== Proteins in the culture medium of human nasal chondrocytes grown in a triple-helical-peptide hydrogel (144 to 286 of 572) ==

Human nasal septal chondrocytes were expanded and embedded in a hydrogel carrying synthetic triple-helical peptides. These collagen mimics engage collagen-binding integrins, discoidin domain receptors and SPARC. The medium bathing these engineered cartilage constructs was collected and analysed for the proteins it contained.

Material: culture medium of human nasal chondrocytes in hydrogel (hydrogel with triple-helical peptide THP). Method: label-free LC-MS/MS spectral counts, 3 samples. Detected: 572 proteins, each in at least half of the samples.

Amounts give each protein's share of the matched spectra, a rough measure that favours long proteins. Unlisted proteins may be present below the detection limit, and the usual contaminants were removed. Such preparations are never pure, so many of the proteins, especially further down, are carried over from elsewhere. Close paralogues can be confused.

symbol	protein id	amount (ppm)	usual location
TIMP1	P01033	1700	secreted
YWHAZ	P63104	1600	cytoplasm and melanosome
PFN1	P07737	1600	cytoplasm and cytoskeleton
PGM1	P36871	1600	cytoplasm
FLNB	O75369	1600	cytoplasm and cell cortex
GALNT2	Q10471	1600	Golgi and secreted
sp[20]	sp[20]	1600	
MMP13	P45452	1500	secreted and extracellular space
HTRA1	Q92743	1500	cell membrane and secreted
DKK3	Q9UBP4	1500	secreted
H2BC12	O60814	1500	nucleus and chromosome
CYTL1	Q9NRR1	1500	secreted
H4C1	P62805	1500	nucleus and chromosome
FABP5	Q01469	1500	cytoplasm and nucleus
VASN	Q6EMK4	1500	membrane and secreted
CANX	P27824	1400	endoplasmic reticulum and mitochondrion
CST3	P01034	1400	secreted
P3H1	Q32P28	1400	endoplasmic reticulum and secreted
ABI3BP	Q7Z7G0	1400	secreted
SEMA7A	O75326	1400	cell membrane
EPYC	Q99645	1400	secreted and extracellular space
SND1	Q7KZF4	1400	cytoplasm and nucleus
UBA1	P22314	1400	cytoplasm and mitochondrion
SUSD5	O60279	1300	membrane
MFGE8	Q08431	1300	membrane and secreted
PDIA6	Q15084	1300	endoplasmic reticulum and cell membrane
EIF4A1	P60842	1300	cytoplasm and perinuclear region
LTBP1	Q14766	1300	secreted and extracellular space
PRG4	Q92954	1300	secreted
MDH1	P40925	1300	cytoplasm and cytosol
SERPINA5	P05154	1300	secreted and extracellular space
TIMP2	P16035	1300	secreted
SOD3	P08294	1300	secreted and extracellular space
LOXL2	Q9Y4K0	1300	secreted and extracellular space
PCOLCE2	Q9UKZ9	1300	secreted
MELTF	P08582	1300	cell membrane
HSPD1	P10809	1200	mitochondrion
ATP1A1	P05023	1200	cell membrane and basolateral cell membrane
TPM4	P67936	1200	cytoplasm and cytoskeleton
BASP1	P80723	1200	cell membrane and cell projection
PENK	P01210	1200	cytoplasmic vesicle and secretory vesicle
GPC1	P35052	1200	cell membrane and endosome
COL16A1	Q07092	1100	secreted and extracellular space
GSTP1	P09211	1100	cytoplasm and mitochondrion
UGDH	O60701	1100	
HSPB1	P04792	1100	cytoplasm and nucleus
CAPG	P40121	1100	nucleus and cytoplasm
CLTC	Q00610	1100	cytoplasmic vesicle membrane and membrane
CPE	P16870	1100	cytoplasmic vesicle and secretory vesicle
NME1	P15531	1100	cytoplasm and nucleus
AKR1A1	P14550	1100	cytoplasm and cytosol
COL15A1	P39059	1100	secreted and extracellular space
ACTA1	P68133	1100	cytoplasm and cytoskeleton
PAPSS2	O95340	1000	
SDC4	P31431	1000	membrane and secreted
GGH	Q92820	1000	secreted and extracellular space
sp[28]	sp[28]	1000	
APP	P05067	1000	cell membrane and membrane
ALCAM	Q13740	1000	cell membrane and cell projection
YWHAG	P61981	1000	cytoplasm and cytosol
ANGPTL7	O43827	1000	secreted
IQGAP1	P46940	1000	cell membrane and nucleus
HNRNPA1	P09651	990	nucleus and cytoplasm
YBX1	P67809	990	cytoplasm and nucleus
EEF1G	P26641	980	
LTBP2	Q14767	980	secreted and extracellular space
CFI	P05156	970	secreted and extracellular space
CFL1	P23528	970	nucleus and cytoplasm
WDR1	O75083	960	cytoplasm and cytoskeleton
CD44	P16070	960	cell membrane and cell projection
CHST3	Q7LGC8	950	Golgi
MIA	Q16674	950	secreted
SSC5D	A1L4H1	950	secreted and cytoplasm
MXRA5	Q9NR99	950	secreted
APOD	P05090	940	secreted
IDH1	O75874	940	cytoplasm and cytosol
PRDX2	P32119	940	cytoplasm
PRKCSH	P14314	940	endoplasmic reticulum
RNH1	P13489	940	cytoplasm and nucleus
PAM	P19021	930	cytoplasmic vesicle and secretory vesicle membrane
MARCKS	P29966	930	cell membrane and cytoplasm
YWHAQ	P27348	930	cytoplasm
SPON2	Q9BUD6	920	secreted and extracellular space
FBLN1	P23142	920	secreted and extracellular space
PRDX6	P30041	920	cytoplasm and lysosome
MMP14	P50281	910	cell membrane and melanosome
CHAD	O15335	910	secreted and extracellular space
HSPA9	P38646	910	mitochondrion and nucleus
HSP90AA1	P07900	900	nucleus and cytoplasm
CHI3L2	Q15782	890	secreted
SPTAN1	Q13813	890	cytoplasm and cytoskeleton
CAPZB	P47756	880	cytoplasm and cytoskeleton
H2AC11	P0C0S8	880	nucleus and chromosome
PARK7	Q99497	880	cell membrane and cytoplasm
OLFML2B	Q68BL8	880	secreted
DPP3	Q9NY33	870	cytoplasm and cytosol
RAN	P62826	870	nucleus and cytoplasm
HNRNPA2B1	P22626	870	nucleus and nucleoplasm
sp[14]	sp[14]	870	
SERPINB6	P35237	860	cytoplasm
TLN1	Q9Y490	860	cell projection and ruffle membrane
PYGB	P11216	860	
PCDH10	Q9P2E7	850	cell membrane
YWHAB	P31946	850	cytoplasm and melanosome
SLC3A2	P08195	850	apical cell membrane and cell membrane
CAP1	Q01518	840	cell membrane
RPS3	P23396	840	cytoplasm and nucleus
B3GNT7	Q8NFL0	830	Golgi
PEBP1	P30086	830	cytoplasm
PLS3	P13797	820	cytoplasm
NID1	P14543	820	secreted and extracellular space
CLIC1	O00299	820	nucleus and cytoplasm
UNC5C	O95185	800	cell membrane and cell surface
INHBA	P08476	800	secreted
AHCY	P23526	800	cytoplasm and melanosome
ARHGDIA	P52565	800	cytoplasm
CLIC4	Q9Y696	790	cytoplasm and cytoskeleton
FGFR3	P22607	790	cell membrane and cytoplasmic vesicle
IGFBP3	P17936	790	secreted and nucleus
LAMB2	P55268	780	secreted and extracellular space
B4GALT1	P15291	770	Golgi and cell membrane
FAM3C	Q92520	770	secreted and cytoplasmic vesicle
RCN3	Q96D15	770	endoplasmic reticulum
RPSA	P08865	760	cell membrane and cytoplasm
sp[27]	sp[27]	760	
EFEMP2	O95967	750	secreted and extracellular space
CHST11	Q9NPF2	750	Golgi
SNED1	Q8TER0	750	secreted and extracellular space
NME2	P22392	750	cytoplasm and cell projection
EZR	P15311	750	apical cell membrane and cell projection
GARS1	P41250	750	cytoplasm and cell projection
ATRN	O75882	740	cell membrane and secreted
ACTBL2	Q562R1	730	cytoplasm and cytoskeleton
DSTN	P60981	720	
SELENBP1	Q13228	710	nucleus and cytoplasm
HEXB	P07686	710	lysosome and cytoplasmic vesicle
MYL6	P60660	710	
PGM2	Q96G03	700	cytoplasm and cytosol
CALM3	P0DP25	690	cytoplasm and cytoskeleton
GOLIM4	O00461	690	Golgi and endosome membrane
NOMO1	Q15155	690	endoplasmic reticulum
EFEMP1	Q12805	680	secreted and extracellular space
HLA-C	P10321	680	cell membrane and endoplasmic reticulum